## Protein abundance in human Calu-3 lung epithelial cells 2 h after SARS-CoV infection (rows 1–320 of 7682)

Calu-3 human lung adenocarcinoma cells, which express the ACE2 receptor and the TMPRSS2 protease used by SARS coronaviruses, were infected with SARS-CoV, the virus behind the 2002–2003 SARS outbreak, at a multiplicity of infection of 5. After one hour the inoculum was washed off and fresh medium added, and cells were harvested 2 hours after infection. Whole-cell proteins were measured by label-free data-independent acquisition mass spectrometry.

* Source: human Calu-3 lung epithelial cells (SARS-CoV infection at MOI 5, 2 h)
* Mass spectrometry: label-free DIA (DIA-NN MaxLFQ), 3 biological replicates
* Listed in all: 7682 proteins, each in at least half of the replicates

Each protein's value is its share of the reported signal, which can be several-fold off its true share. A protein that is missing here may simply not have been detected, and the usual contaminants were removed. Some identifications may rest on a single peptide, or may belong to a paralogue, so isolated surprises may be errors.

S100A6: 2.8%; H4C1: 1.8%; KRT8: 1.8%; KRT19: 1.3%; PPIA: 1.1%; KRT18: 1%; PKM: 0.91%; KRT7: 0.85%; HSPE1: 0.74%; GAPDH: 0.71%; PFN1: 0.67%; ANXA2: 0.66%; CLIC1: 0.64%; ALDOA: 0.58%; HSPD1: 0.57%; HNRNPA2B1: 0.5%; ENO1: 0.49%; TPI1: 0.47%.
HSPA5: 0.46%; ANXA4: 0.46%; HSP90B1: 0.45%; PGK1: 0.44%; TAGLN2: 0.42%; PPIB: 0.41%; LDHA: 0.41%; HSPA8: 0.41%; HSP90AB1: 0.39%; LDHB: 0.38%; NPM1: 0.37%; PRDX1: 0.36%; MIEN1: 0.36%; S100A11: 0.36%; YWHAZ: 0.36%; ANXA1: 0.34%; PRDX6: 0.34%; PLEC: 0.34%.
PDIA6: 0.33%; HSPA9: 0.32%; PSAP: 0.31%; AGR2: 0.3%; AHNAK: 0.29%; RPL4: 0.28%; H1-5: 0.28%; CANX: 0.28%; RPL27A: 0.27%; HMGA1: 0.27%; EZR: 0.27%; ATP5F1A: 0.26%; PDIA3: 0.26%; MYH9: 0.26%; YWHAB: 0.25%; RPL29: 0.25%; TXN: 0.24%; RAN: 0.23%.
SLC25A3: 0.23%; P4HB: 0.23%; NCL: 0.23%; HSP90AA1: 0.23%; RPL19: 0.23%; ATP5F1B: 0.22%; LASP1: 0.22%; HNRNPC: 0.21%; RPS8: 0.21%; LMNA: 0.21%; ANXA5: 0.2%; RPS14: 0.2%; VDAC2: 0.19%; RPLP1: 0.19%; VIM: 0.19%; FLNA: 0.19%; TUFM: 0.19%; EEF2: 0.19%.
HNRNPK: 0.19%; TKT: 0.18%; GSTP1: 0.18%; CFL1: 0.18%; ENO3: 0.17%; MYL6: 0.17%; VDAC1: 0.17%; RPSA: 0.17%; RPL6: 0.17%; RPS3: 0.16%; LGALS3: 0.16%; S100A10: 0.16%; RPL18: 0.16%; PCBP1: 0.16%; HNRNPU: 0.16%; MDH2: 0.16%; RPS16: 0.15%; MDH1: 0.15%.
TGM2: 0.15%; PDIA4: 0.15%; RTN4: 0.15%; RPS25: 0.15%; TUBB4B: 0.15%; RPLP2: 0.15%; GPI: 0.15%; CAP1: 0.15%; RPL31: 0.15%; S100P: 0.15%; RACK1: 0.14%; ACTN4: 0.14%; RPL23A: 0.14%; TALDO1: 0.14%; RPL12: 0.14%; STIP1: 0.14%; HNRNPD: 0.14%; TPM3: 0.14%.
RPS6: 0.14%; RPS9: 0.14%; PTGES3: 0.14%; SRSF3: 0.14%; CTSD: 0.14%; HNRNPA1: 0.13%; RPL22: 0.13%; YWHAQ: 0.13%; MT-CO2: 0.13%; SNRPE: 0.13%; RPS2: 0.13%; RPL13: 0.13%; G6PD: 0.13%; RPL11: 0.13%; RPL8: 0.13%; GRB7: 0.13%; RPS28: 0.12%; CCT8: 0.12%.
RPS7: 0.12%; NAMPT: 0.12%; ALDOC: 0.12%; RPS4X: 0.12%; ITGB1: 0.12%; SLC25A5: 0.12%; YWHAE: 0.12%; RPS18: 0.12%; LGALS4: 0.12%; ALDH1A3: 0.12%; ATP1B1: 0.12%; RPL10A: 0.11%; RPL14: 0.11%; ANXA11: 0.11%; RPS3A: 0.11%; IDH1: 0.11%; HNRNPM: 0.11%; RPL27: 0.11%.
XRCC5: 0.11%; CALR: 0.11%; EEF1D: 0.11%; RPL24: 0.11%; HNRNPAB: 0.11%; HSP90AB2P: 0.11%; PRDX5: 0.11%; RPL7A: 0.11%; LRRC59: 0.1%; XRCC6: 0.1%; MGST1: 0.1%; RAB7A: 0.1%; SOD1: 0.1%; RPS23: 0.1%; GOT2: 0.1%; PTMA: 0.1%; RPS12: 0.1%; SYNCRIP: 0.099%.
ATP5MG: 0.099%; YBX1: 0.099%; PARK7: 0.099%; CMPK1: 0.098%; FASN: 0.098%; ERP29: 0.098%; MVP: 0.098%; GLO1: 0.098%; RPL35A: 0.098%; WARS1: 0.096%; RPS15A: 0.096%; CTTN: 0.095%; TRIM28: 0.095%; UBA1: 0.095%; EEF1G: 0.095%; NCEH1: 0.095%; HSPA4: 0.095%; RPL32: 0.094%.
CCT4: 0.093%; RPL7: 0.092%; MACROH2A1: 0.092%; ETFB: 0.092%; ECH1: 0.092%; PPA2: 0.09%; GSR: 0.09%; CCT7: 0.09%; EEF1B2: 0.089%; RPS20: 0.089%; ANP32A: 0.089%; BCAP31: 0.088%; NONO: 0.087%; HNRNPA3: 0.087%; CCT3: 0.087%; RPL15: 0.087%; PSME1: 0.087%; CNDP2: 0.087%.
NACA: 0.087%; ETFA: 0.086%; APRT: 0.086%; TRAP1: 0.085%; RPS11: 0.085%; UBAP2L: 0.085%; ERBB2: 0.085%; ACTR3: 0.084%; RPL23: 0.084%; RPL10: 0.083%; FBL: 0.083%; PRDX3: 0.082%; TPD52L2: 0.082%; TUBB: 0.082%; COX4I1: 0.082%; HDGF: 0.082%; RPS21: 0.082%; CCT2: 0.081%.
HYOU1: 0.081%; CAPNS1: 0.08%; GANAB: 0.08%; LCN2: 0.08%; RPS5: 0.078%; CLTC: 0.078%; NUTF2: 0.078%; HINT1: 0.077%; PFKP: 0.076%; EEF1A2: 0.076%; SEPTIN9: 0.075%; COTL1: 0.074%; EIF6: 0.074%; PYGB: 0.074%; VDAC3: 0.074%; PGD: 0.073%; BLVRB: 0.073%; SFPQ: 0.073%.
SRSF1: 0.073%; RPS24: 0.073%; RPLP0: 0.072%; RPN1: 0.072%; H3-7: 0.072%; RPL34: 0.072%; KPNB1: 0.072%; PA2G4: 0.071%; VARS1: 0.071%; ACTR2: 0.07%; CTSC: 0.07%; RPL5: 0.07%; RPS19: 0.07%; VCL: 0.069%; SNRPD3: 0.069%; CALU: 0.068%; NARS1: 0.068%; LCP1: 0.068%.
RPS13: 0.068%; AK2: 0.067%; RPL30: 0.067%; RPL3: 0.067%; LMNB1: 0.067%; CCT6A: 0.067%; CRYZ: 0.067%; ARHGDIA: 0.067%; PHB1: 0.067%; RPS15: 0.066%; VCP: 0.066%; ATIC: 0.066%; FDPS: 0.066%; PCBD1: 0.066%; HADHA: 0.065%; PEBP1: 0.065%; RALY: 0.065%; CCT6B: 0.065%.
GSTO1: 0.065%; SSBP1: 0.065%; GARS1: 0.065%; EIF4A1: 0.064%; YWHAG: 0.064%; HSD17B12: 0.064%; PSMB2: 0.064%; AARS1: 0.064%; BANF1: 0.063%; CYCS: 0.063%; HNRNPF: 0.063%; ATP1A1: 0.063%; RAB5C: 0.063%; TMPO: 0.063%; GFPT1: 0.062%; HM13: 0.062%; RUVBL1: 0.062%; ANXA3: 0.062%.
CHMP4B: 0.062%; AHCY: 0.061%; HNRNPL: 0.061%; RPL18A: 0.061%; PSMB1: 0.06%; SLC3A2: 0.06%; WDR1: 0.06%; CAPN2: 0.06%; COPA: 0.06%; SPTBN1: 0.06%; DBI: 0.06%; TCP1: 0.059%; SHMT2: 0.059%; PCBP2: 0.059%; ATP2A2: 0.059%; RPL9: 0.059%; TBCA: 0.059%; MATR3: 0.058%.
NME1: 0.058%; SNRNP70: 0.057%; LRPPRC: 0.057%; PHB2: 0.057%; PRKCSH: 0.056%; MIF: 0.056%; YWHAH: 0.056%; FUS: 0.056%; RBMX: 0.056%; UBE2N: 0.056%; PHGDH: 0.056%; PSMA1: 0.055%; TMSB4X: 0.055%; TMED10: 0.055%.

At this early stage the most abundant proteins are host proteins typical of an epithelial line: keratins 8, 18, 19 and 7, S100-A6, glycolytic enzymes and chaperones. No viral protein appears near the top.